Probable phosphorylase b kinase regulatory subunit alpha (CG7766), Drosophila melanogaster

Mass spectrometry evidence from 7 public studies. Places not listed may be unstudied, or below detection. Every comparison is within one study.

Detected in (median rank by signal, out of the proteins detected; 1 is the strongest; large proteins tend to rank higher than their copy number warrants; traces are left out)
* whole body; no. 1300 of 3100 (3 studies, 1100 to 1300)
* flight muscle; no. 1100 of 2200 (1 study)
* head; no. 1800 of 5300 (3 studies, 1600 to 2300)
* S2R+ cells; no. 1900 of 4200 (1 study)